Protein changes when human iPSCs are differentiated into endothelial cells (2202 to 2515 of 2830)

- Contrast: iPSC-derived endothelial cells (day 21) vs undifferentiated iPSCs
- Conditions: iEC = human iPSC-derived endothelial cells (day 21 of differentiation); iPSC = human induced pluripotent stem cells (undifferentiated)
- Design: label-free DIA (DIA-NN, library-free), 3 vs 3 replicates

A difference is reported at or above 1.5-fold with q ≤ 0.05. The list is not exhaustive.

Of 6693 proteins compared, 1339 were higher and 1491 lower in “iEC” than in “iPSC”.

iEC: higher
- ARPC2 Actin-related protein 2/3 complex subunit 2; 2.5x, q=0.01
- HARS1 Histidine--tRNA ligase, cytoplasmic; 2.5x, q=0.04
- SURF4 Surfeit locus protein 4; 2.5x, q=0.004
- SPATS2 Spermatogenesis-associated serine-rich protein 2; 2.5x, q=0.01
- CORO7 Coronin-7; 2.5x, q=0.02
- WDR13 WD repeat-containing protein 13; 2.5x, q=0.01
- UFD1 Ubiquitin recognition factor in ER-associated degradation protein 1; 2.5x, q=0.004
- PPP4R1 Serine/threonine-protein phosphatase 4 regulatory subunit 1; 2.5x, q=0.03
- TRIOBP TRIO and F-actin-binding protein; 2.5x, q=0.01
- PTPN1 Tyrosine-protein phosphatase non-receptor type 1; 2.4x, q=0.008
- SLC35B2 Adenosine 3'-phospho 5'-phosphosulfate transporter 1; 2.4x, q=0.01
- DOCK4 Dedicator of cytokinesis protein 4; 2.4x, q=0.01
- CAMSAP2 Calmodulin-regulated spectrin-associated protein 2; 2.4x, q=0.02
- CORO1B Coronin-1B; 2.4x, q=0.005
- PIK3R1 Phosphatidylinositol 3-kinase regulatory subunit alpha; 2.4x, q=0.04
- SDF2 Stromal cell-derived factor 2; 2.4x, q=0.02
- SRPRA Signal recognition particle receptor subunit alpha; 2.4x, q=0.004
- ITPRIP Inositol 1,4,5-trisphosphate receptor-interacting protein; 2.4x, q=0.02
- GBF1 Golgi-specific brefeldin A-resistance guanine nucleotide exchange factor 1; 2.4x, q=0.005
- PTK2 Focal adhesion kinase 1; 2.4x, q=0.008
- PRKAB2 5'-AMP-activated protein kinase subunit beta-2; 2.4x, q=0.01
- ARMCX3 Armadillo repeat-containing X-linked protein 3; 2.4x, q=0.02
- SARM1 NAD(+) hydrolase SARM1; 2.4x, q=0.04
- LRRC59 Leucine-rich repeat-containing protein 59; 2.4x, q=0.006
- GIT1 ARF GTPase-activating protein GIT1; 2.4x, q=0.01
- SEL1L Protein sel-1 homolog 1; 2.4x, q=0.008
- ERO1A ERO1-like protein alpha; 2.4x, q=0.007
- GPD1L Glycerol-3-phosphate dehydrogenase 1-like protein; 2.4x, q=0.04
- FLNA Filamin-A; 2.4x, q=0.01
- TBC1D24 TBC1 domain family member 24; 2.4x, q=0.02
- GARS1 Glycine--tRNA ligase; 2.4x, q=0.04
- ARAP3 Arf-GAP with Rho-GAP domain, ANK repeat and PH domain-containing protein 3; 2.4x, q=0.03
- FXR2 RNA-binding protein FXR2; 2.4x, q=0.007
- MGAT1 Alpha-1,3-mannosyl-glycoprotein 2-beta-N-acetylglucosaminyltransferase; 2.4x, q=0.02
- GALNS N-acetylgalactosamine-6-sulfatase; 2.4x, q=0.04
- EXOC8 Exocyst complex component 8; 2.4x, q=0.01
- ACTB/ACTG1 Actin, cytoplasmic 1; 2.4x, q=0.01
- MOGS Mannosyl-oligosaccharide glucosidase; 2.4x, q=0.01
- NHERF2 Na(+)/H(+) exchange regulatory cofactor NHE-RF2; 2.4x, q=0.03
- FBXL18 F-box/LRR-repeat protein 18; 2.4x, q=0.01
- MAGED2 Melanoma-associated antigen D2; 2.4x, q=0.007
- NT5E 5'-nucleotidase; 2.4x, q=0.04
- CAPN1 Calpain-1 catalytic subunit; 2.4x, q=0.03
- TRAM1 Translocating chain-associated membrane protein 1; 2.4x, q=0.006
- TMED10 Transmembrane emp24 domain-containing protein 10; 2.4x, q=0.01
- DFFA DNA fragmentation factor subunit alpha; 2.4x, q=0.03
- TMED9 Transmembrane emp24 domain-containing protein 9; 2.4x, q=0.009
- ALDH2 Aldehyde dehydrogenase, mitochondrial; 2.4x, q=0.009
- RAP1B/RAP1A Ras-related protein Rap-1b; 2.4x, q=0.009
- SEC24A Protein transport protein Sec24A; 2.4x, q=0.03
- RHOG Rho-related GTP-binding protein RhoG; 2.3x, q=0.01
- CEMIP2 Cell surface hyaluronidase CEMIP2; 2.3x, q=0.03
- FIS1 Mitochondrial fission 1 protein; 2.3x, q=0.03
- ACBD3 Golgi resident protein GCP60; 2.3x, q=0.01
- ARHGAP17 Rho GTPase-activating protein 17; 2.3x, q=0.02
- TSEN34 tRNA-splicing endonuclease subunit Sen34; 2.3x, q=0.02
- MSRB2 Methionine-R-sulfoxide reductase B2, mitochondrial; 2.3x, q=0.05
- HGS Hepatocyte growth factor-regulated tyrosine kinase substrate; 2.3x, q=0.02
- MYORG Myogenesis-regulating glycosidase; 2.3x, q=0.05
- SEC23IP SEC23-interacting protein; 2.3x, q=0.009
- AKR7A2 Aflatoxin B1 aldehyde reductase member 2; 2.3x, q=0.01
- CARS2 Probable cysteine--tRNA ligase, mitochondrial; 2.3x, q=0.02
- GRB10 Growth factor receptor-bound protein 10; 2.3x, q=0.04
- KGD4 Alpha-ketoglutarate dehydrogenase component 4; 2.3x, q=0.01
- PRKCA Protein kinase C alpha type; 2.3x, q=0.04
- DCTN2 Dynactin subunit 2; 2.3x, q=0.01
- SLC33A1 Acetyl-coenzyme A transporter 1; 2.3x, q=0.01
- GALNT2 Polypeptide N-acetylgalactosaminyltransferase 2; 2.3x, q=0.01
- ABHD10 Palmitoyl-protein thioesterase ABHD10, mitochondrial; 2.3x, q=0.009
- CNN2 Calponin-2; 2.3x, q=0.02
- ZC3H7B Zinc finger CCCH domain-containing protein 7B; 2.3x, q=0.02
- TMED5 Transmembrane emp24 domain-containing protein 5; 2.3x, q=0.007
- TMEM167A Protein kish-A; 2.3x, q=0.007
- ADARB1 Double-stranded RNA-specific editase 1; 2.3x, q=0.04
- RO60 RNA-binding protein RO60; 2.3x, q=0.008
- SEC13 Protein SEC13 homolog; 2.3x, q=0.01
- ACTR10 Actin-related protein 10; 2.3x, q=0.02
- RP2 Protein XRP2; 2.3x, q=0.04
- UFL1 E3 UFM1-protein ligase 1; 2.3x, q=0.01
- DCAF8 DDB1- and CUL4-associated factor 8; 2.3x, q=0.009
- CAMK2B/CAMK2G Calcium/calmodulin-dependent protein kinase type II subunit beta; 2.3x, q=0.02
- DNAJB11 DnaJ homolog subfamily B member 11; 2.3x, q=0.02
- ADPGK ADP-dependent glucokinase; 2.3x, q=0.02
- PLS3 Plastin-3; 2.3x, q=0.03
- SEC61A1 Protein transport protein Sec61 subunit alpha isoform 1; 2.3x, q=0.02
- CHMP4B Charged multivesicular body protein 4b; 2.3x, q=0.02
- DAPK3 Death-associated protein kinase 3; 2.3x, q=0.02
- PRKAG1 5'-AMP-activated protein kinase subunit gamma-1; 2.2x, q=0.02
- SSR1 Translocon-associated protein subunit alpha; 2.2x, q=0.006
- PGK2 Phosphoglycerate kinase 2; 2.2x, q=0.04
- RPLP2 Large ribosomal subunit protein P2; 2.2x, q=0.01
- PTPN12 Tyrosine-protein phosphatase non-receptor type 12; 2.2x, q=0.03
- HEBP2 Heme-binding protein 2; 2.2x, q=0.05
- VPS53 Vacuolar protein sorting-associated protein 53 homolog; 2.2x, q=0.02
- CYFIP1 Cytoplasmic FMR1-interacting protein 1; 2.2x, q=0.01
- SH3GL1 Endophilin-A2; 2.2x, q=0.02
- GMIP GEM-interacting protein; 2.2x, q=0.03
- HSPA13 Heat shock 70 kDa protein 13; 2.2x, q=0.03
- GXYLT1 Glucoside xylosyltransferase 1; 2.2x, q=0.03
- ROCK2 Rho-associated protein kinase 2; 2.2x, q=0.01
- ANKFY1 Rabankyrin-5; 2.2x, q=0.02
- CRAT Carnitine O-acetyltransferase; 2.2x, q=0.03
- HSPA5 Endoplasmic reticulum chaperone BiP; 2.2x, q=0.02
- C8orf33 UPF0488 protein C8orf33; 2.2x, q=0.04
- C11orf68 UPF0696 protein C11orf68; 2.2x, q=0.04
- COG4 Conserved oligomeric Golgi complex subunit 4; 2.2x, q=0.02
- RNPEPL1 Aminopeptidase RNPEPL1; 2.2x, q=0.04
- DPY19L1 Protein C-mannosyl-transferase DPY19L1; 2.2x, q=0.02
- CDC37 Hsp90 co-chaperone Cdc37; 2.2x, q=0.01
- FHIP2A FHF complex subunit HOOK interacting protein 2A; 2.2x, q=0.03
- GLB1 Beta-galactosidase; 2.2x, q=0.03
- CSK Tyrosine-protein kinase CSK; 2.2x, q=0.05
- CD63 CD63 antigen; 2.2x, q=0.03
- ACLY ATP-citrate synthase; 2.2x, q=0.03
- SIPA1L2 Signal-induced proliferation-associated 1-like protein 2; 2.2x, q=0.04
- QSOX1 Sulfhydryl oxidase 1; 2.2x, q=0.02
- ZZEF1 Zinc finger ZZ-type and EF-hand domain-containing protein 1; 2.2x, q=0.04
- DYNC1I2 Cytoplasmic dynein 1 intermediate chain 2; 2.2x, q=0.03
- CHST14 Carbohydrate sulfotransferase 14; 2.2x, q=0.01
- DNAJC3 DnaJ homolog subfamily C member 3; 2.2x, q=0.02
- ARSB Arylsulfatase B; 2.2x, q=0.03
- VPS26A Vacuolar protein sorting-associated protein 26A; 2.2x, q=0.01
- PPP1R13L RelA-associated inhibitor; 2.2x, q=0.04
- RAB1B Ras-related protein Rab-1B; 2.2x, q=0.01
- AIP AH receptor-interacting protein; 2.2x, q=0.03
- TFG Protein TFG; 2.2x, q=0.008
- MYO5C/MYO5A Unconventional myosin-Vc; 2.2x, q=0.04
- RAI14 Ankycorbin; 2.2x, q=0.03
- PCBP4 Poly(rC)-binding protein 4; 2.2x, q=0.04
- RAB14 Ras-related protein Rab-14; 2.2x, q=0.01
- LEMD2 LEM domain-containing protein 2; 2.2x, q=0.03
- MAP4K4 Mitogen-activated protein kinase kinase kinase kinase 4; 2.1x, q=0.03
- SLC25A6 ADP/ATP translocase 3; 2.1x, q=0.02
- LAMA5 Laminin subunit alpha-5; 2.1x, q=0.04
- TPD52L2 Tumor protein D54; 2.1x, q=0.01
- TOR1A Torsin-1A; 2.1x, q=0.02
- TOM1 Target of Myb1 membrane trafficking protein; 2.1x, q=0.02
- FAM50A Protein FAM50A; 2.1x, q=0.02
- ESD S-formylglutathione hydrolase; 2.1x, q=0.03
- CAPZA1 F-actin-capping protein subunit alpha-1; 2.1x, q=0.01
- FLII Protein flightless-1 homolog; 2.1x, q=0.02
- ALG5 Dolichyl-phosphate beta-glucosyltransferase; 2.1x, q=0.02
- YKT6 Synaptobrevin homolog YKT6; 2.1x, q=0.05
- FBXO7 F-box only protein 7; 2.1x, q=0.03
- VPS11 Vacuolar protein sorting-associated protein 11 homolog; 2.1x, q=0.02
- HS2ST1 Heparan sulfate 2-O-sulfotransferase 1; 2.1x, q=0.03
- SNX1 Sorting nexin-1; 2.1x, q=0.03
- PIP4K2B Phosphatidylinositol 5-phosphate 4-kinase type-2 beta; 2.1x, q=0.03
- IDH3A Isocitrate dehydrogenase [NAD] subunit alpha, mitochondrial; 2.1x, q=0.02
- ERP44 Endoplasmic reticulum resident protein 44; 2.1x, q=0.02
- RAB2A/RAB2B Ras-related protein Rab-2A; 2.1x, q=0.009
- ALCAM CD166 antigen; 2.1x, q=0.03
- SDCBP Syntenin-1; 2.1x, q=0.03
- TRIM46 Tripartite motif-containing protein 46; 2.1x, q=0.05
- NOL4L Nucleolar protein 4-like; 2.1x, q=0.04
- ARL6IP4 ADP-ribosylation factor-like protein 6-interacting protein 4; 2.1x, q=0.03
- PRRC1 Protein PRRC1; 2.1x, q=0.02

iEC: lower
- CHEK2 Serine/threonine-protein kinase Chk2; 2.5x, q=0.03
- KLHL12 Kelch-like protein 12; 2.5x, q=0.03
- DDX55 ATP-dependent RNA helicase DDX55; 2.5x, q=0.02
- ICE2 Little elongation complex subunit 2; 2.5x, q=0.04
- ILF2 Interleukin enhancer-binding factor 2; 2.5x, q=0.01
- LIN7C Protein lin-7 homolog C; 2.5x, q=0.01
- STXBP2 Syntaxin-binding protein 2; 2.5x, q=0.03
- PNPLA4 Patatin-like phospholipase domain-containing protein 4; 2.5x, q=0.03
- ELOC Elongin-C; 2.5x, q=0.02
- TNPO3 Transportin-3; 2.5x, q=0.02
- POLR2E DNA-directed RNA polymerases I, II, and III subunit RPABC1; 2.5x, q=0.02
- SAP18 Histone deacetylase complex subunit SAP18; 2.5x, q=0.01
- OBSL1 Obscurin-like protein 1; 2.5x, q=0.02
- ALDH6A1 Methylmalonate-semialdehyde/malonate-semialdehyde dehydrogenase [acylating], mitochondrial; 2.5x, q=0.02
- NIFK MKI67 FHA domain-interacting nucleolar phosphoprotein; 2.5x, q=0.02
- WDR18 WD repeat-containing protein 18; 2.5x, q=0.02
- NUP85 Nuclear pore complex protein Nup85; 2.5x, q=0.008
- NCBP2 Nuclear cap-binding protein subunit 2; 2.5x, q=0.007
- NUP205 Nuclear pore complex protein Nup205; 2.5x, q=0.01
- RBM27 RNA-binding protein 27; 2.5x, q=0.02
- ALDOC Fructose-bisphosphate aldolase C; 2.5x, q=0.04
- ARL5B/ARL5A ADP-ribosylation factor-like protein 5B; 2.5x, q=0.02
- AHCTF1 Protein ELYS; 2.5x, q=0.007
- C1GALT1 Glycoprotein-N-acetylgalactosamine 3-beta-galactosyltransferase 1; 2.5x, q=0.03
- POLDIP3 Polymerase delta-interacting protein 3; 2.5x, q=0.01
- RANBP2 E3 SUMO-protein ligase RanBP2; 2.5x, q=0.01
- PDCD2L Programmed cell death protein 2-like; 2.5x, q=0.01
- RBM34 RNA-binding protein 34; 2.5x, q=0.03
- SRSF6 Serine/arginine-rich splicing factor 6; 2.5x, q=0.01
- DDX56 Probable ATP-dependent RNA helicase DDX56; 2.5x, q=0.03
- CWC27 Spliceosome-associated protein CWC27 homolog; 2.5x, q=0.01
- AHCYL1 S-adenosylhomocysteine hydrolase-like protein 1; 2.5x, q=0.03
- EXOSC7 Exosome complex component RRP42; 2.5x, q=0.02
- PLRG1 Pleiotropic regulator 1; 2.5x, q=0.02
- U2SURP U2 snRNP-associated SURP motif-containing protein; 2.5x, q=0.009
- PUS1 Pseudouridylate synthase 1 homolog; 2.5x, q=0.01
- PAICS Bifunctional phosphoribosylaminoimidazole carboxylase/phosphoribosylaminoimidazole succinocarboxamide synthetase; 2.5x, q=0.02
- SRCAP Helicase SRCAP; 2.5x, q=0.03
- POLR2B DNA-directed RNA polymerase II subunit RPB2; 2.5x, q=0.01
- ZNF512 Zinc finger protein 512; 2.5x, q=0.02
- PPIL1 Peptidyl-prolyl cis-trans isomerase-like 1; 2.5x, q=0.008
- KIF1B/KIF1A Kinesin-like protein KIF1B; 2.5x, q=0.03
- SNRPB Small nuclear ribonucleoprotein-associated proteins B and B'; 2.5x, q=0.01
- RBM17 Splicing factor 45; 2.5x, q=0.01
- THOC6 THO complex subunit 6; 2.5x, q=0.02
- BRCA2 Breast cancer type 2 susceptibility protein; 2.5x, q=0.04
- NUDT16L1 Tudor-interacting repair regulator protein; 2.5x, q=0.01
- TM7SF2 Delta(14)-sterol reductase TM7SF2; 2.5x, q=0.03
- NOP56 Nucleolar protein 56; 2.5x, q=0.02
- GLMN Glomulin; 2.5x, q=0.03
- NUP98 Nuclear pore complex protein Nup98-Nup96; 2.5x, q=0.01
- NUP188 Nucleoporin NUP188; 2.5x, q=0.01
- MFAP1 Microfibrillar-associated protein 1; 2.5x, q=0.03
- SMARCA1 SWI/SNF-related matrix-associated actin-dependent regulator of chromatin subfamily A member 1; 2.5x, q=0.02
- DDX20 Probable ATP-dependent RNA helicase DDX20; 2.4x, q=0.01
- SNW1 SNW domain-containing protein 1; 2.4x, q=0.01
- GART Trifunctional purine biosynthetic protein adenosine-3; 2.4x, q=0.05
- QRSL1 Glutamyl-tRNA(Gln) amidotransferase subunit A, mitochondrial; 2.4x, q=0.01
- MCL1 Induced myeloid leukemia cell differentiation protein Mcl-1; 2.4x, q=0.01
- WTAP Pre-mRNA-splicing regulator WTAP; 2.4x, q=0.02
- SF3A2 Splicing factor 3A subunit 2; 2.4x, q=0.01
- TELO2 Telomere length regulation protein TEL2 homolog; 2.4x, q=0.01
- TMEM209 Transmembrane protein 209; 2.4x, q=0.04
- PPIL3 Peptidyl-prolyl cis-trans isomerase-like 3; 2.4x, q=0.02
- WDR48 WD repeat-containing protein 48; 2.4x, q=0.01
- MIOS GATOR2 complex protein MIOS; 2.4x, q=0.04
- HMG20A High mobility group protein 20A; 2.4x, q=0.02
- TENT4B Terminal nucleotidyltransferase 4B; 2.4x, q=0.04
- COQ8B Atypical kinase COQ8B, mitochondrial; 2.4x, q=0.02
- BCKDK Branched-chain alpha-ketoacid dehydrogenase kinase; 2.4x, q=0.03
- RRAS2 Ras-related protein R-Ras2; 2.4x, q=0.008
- PHGDH D-3-phosphoglycerate dehydrogenase; 2.4x, q=0.02
- RAVER2 Ribonucleoprotein PTB-binding 2; 2.4x, q=0.04
- NPM1 Nucleophosmin; 2.4x, q=0.01
- C1GALT1C1 C1GALT1-specific chaperone 1; 2.4x, q=0.03
- TRABD TraB domain-containing protein; 2.4x, q=0.02
- SNRPD1 Small nuclear ribonucleoprotein Sm D1; 2.4x, q=0.01
- HSD17B7 3-keto-steroid reductase/17-beta-hydroxysteroid dehydrogenase 7; 2.4x, q=0.01
- THOC3 THO complex subunit 3; 2.4x, q=0.008
- PGAM5 Serine/threonine-protein phosphatase PGAM5, mitochondrial; 2.4x, q=0.01
- NUP93 Nuclear pore complex protein Nup93; 2.4x, q=0.009
- TCEA1 Transcription elongation factor A protein 1; 2.4x, q=0.01
- HSPA14 Heat shock 70 kDa protein 14; 2.4x, q=0.02
- RBM39 RNA-binding protein 39; 2.4x, q=0.01
- RRS1 Ribosome biogenesis regulatory protein homolog; 2.4x, q=0.02
- RANGAP1 Ran GTPase-activating protein 1; 2.4x, q=0.01
- TAF1 Transcription initiation factor TFIID subunit 1; 2.4x, q=0.03
- RGPD3 RanBP2-like and GRIP domain-containing protein 3; 2.4x, q=0.03
- DDX31 ATP-dependent DNA helicase DDX31; 2.4x, q=0.04
- CYFIP2 Cytoplasmic FMR1-interacting protein 2; 2.4x, q=0.03
- ATF7IP Activating transcription factor 7-interacting protein 1; 2.4x, q=0.02
- SPIN1 Spindlin-1; 2.4x, q=0.01
- LBR Delta(14)-sterol reductase LBR; 2.4x, q=0.03
- INTS6L/INTS6 Integrator complex subunit 6-like; 2.4x, q=0.03
- MLH1 DNA mismatch repair protein Mlh1; 2.4x, q=0.02
- NOP58 Nucleolar protein 58; 2.4x, q=0.02
- PRPF8 Pre-mRNA-processing-splicing factor 8; 2.4x, q=0.01
- NUP153 Nuclear pore complex protein Nup153; 2.4x, q=0.03
- HACL1 2-hydroxyacyl-CoA lyase 1; 2.4x, q=0.02
- CAAP1 Caspase activity and apoptosis inhibitor 1; 2.4x, q=0.04
- PCID2 PCI domain-containing protein 2; 2.4x, q=0.01
- PRR12 Proline-rich protein 12; 2.4x, q=0.03
- ANKZF1 tRNA endonuclease ANKZF1; 2.4x, q=0.05
- EXOSC3 Exosome complex component RRP40; 2.4x, q=0.02
- FUS RNA-binding protein FUS; 2.4x, q=0.008
- ANAPC1 Anaphase-promoting complex subunit 1; 2.4x, q=0.01
- TERF2 Telomeric repeat-binding factor 2; 2.4x, q=0.02
- SUPT20H Transcription factor SPT20 homolog; 2.3x, q=0.03
- SNRNP200 U5 small nuclear ribonucleoprotein 200 kDa helicase; 2.3x, q=0.01
- RPRD2 Regulation of nuclear pre-mRNA domain-containing protein 2; 2.3x, q=0.02
- RBM4 RNA-binding protein 4; 2.3x, q=0.03
- RBM28 RNA-binding protein 28; 2.3x, q=0.03
- TRMT1L tRNA (guanine(27)-N(2))-dimethyltransferase; 2.3x, q=0.02
- RBM45 RNA-binding protein 45; 2.3x, q=0.03
- DDX23 Probable ATP-dependent RNA helicase DDX23; 2.3x, q=0.03
- SURF2 Surfeit locus protein 2; 2.3x, q=0.04
- PFAS Phosphoribosylformylglycinamidine synthase; 2.3x, q=0.02
- CPSF4 Cleavage and polyadenylation specificity factor subunit 4; 2.3x, q=0.02
- NUP35 Nucleoporin NUP35; 2.3x, q=0.01
- MTHFS 5-formyltetrahydrofolate cyclo-ligase; 2.3x, q=0.04
- KEAP1 Kelch-like ECH-associated protein 1; 2.3x, q=0.03
- NIP7 60S ribosome subunit biogenesis protein NIP7 homolog; 2.3x, q=0.03
- WDR35 WD repeat-containing protein 35; 2.3x, q=0.04
- ISCA2 Iron-sulfur cluster assembly 2 homolog, mitochondrial; 2.3x, q=0.03
- HNRNPU Heterogeneous nuclear ribonucleoprotein U; 2.3x, q=0.02
- THAP12 52 kDa repressor of the inhibitor of the protein kinase; 2.3x, q=0.04
- ZC3H11A Zinc finger CCCH domain-containing protein 11A; 2.3x, q=0.04
- ATL2 Atlastin-2; 2.3x, q=0.01
- ZCCHC3 Zinc finger CCHC domain-containing protein 3; 2.3x, q=0.01
- SUPT5H Transcription elongation factor SPT5; 2.3x, q=0.02
- HNRNPA1 Heterogeneous nuclear ribonucleoprotein A1; 2.3x, q=0.03
- LEO1 RNA polymerase-associated protein LEO1; 2.3x, q=0.01
- ASH2L Set1/Ash2 histone methyltransferase complex subunit ASH2; 2.3x, q=0.02
- TCOF1 Treacle protein; 2.3x, q=0.009
- MEX3A RNA-binding protein MEX3A; 2.3x, q=0.02
- TASOR2 Protein TASOR 2; 2.3x, q=0.03
- IMP3 U3 small nucleolar ribonucleoprotein protein IMP3; 2.3x, q=0.02
- TPR Nucleoprotein TPR; 2.3x, q=0.04
- WAPL Wings apart-like protein homolog; 2.3x, q=0.01
- TBP TATA-box-binding protein; 2.3x, q=0.01
- LUC7L3 Luc7-like protein 3; 2.3x, q=0.01
- ERG28 Ergosterol biosynthetic protein 28 homolog; 2.3x, q=0.03
- CSTF3 Cleavage stimulation factor subunit 3; 2.3x, q=0.02
- ELP2 Elongator complex protein 2; 2.3x, q=0.04
- FOXRED1 FAD-dependent oxidoreductase domain-containing protein 1; 2.3x, q=0.009
- IPO4 Importin-4; 2.3x, q=0.02
- KRR1 KRR1 small subunit processome component homolog; 2.3x, q=0.02
- TAF6 Transcription initiation factor TFIID subunit 6; 2.3x, q=0.02
- EP300 Histone acetyltransferase p300; 2.3x, q=0.03
- HNRNPA0 Heterogeneous nuclear ribonucleoprotein A0; 2.3x, q=0.04
- PRPF40A Pre-mRNA-processing factor 40 homolog A; 2.3x, q=0.02
- RCOR1 REST corepressor 1; 2.3x, q=0.02
- HNRNPH1 Heterogeneous nuclear ribonucleoprotein H; 2.3x, q=0.02
- GEMIN5 Gem-associated protein 5; 2.3x, q=0.01
- RAVER1 Ribonucleoprotein PTB-binding 1; 2.3x, q=0.02
- SGF29 SAGA-associated factor 29; 2.3x, q=0.03
- FBL rRNA 2'-O-methyltransferase fibrillarin; 2.3x, q=0.03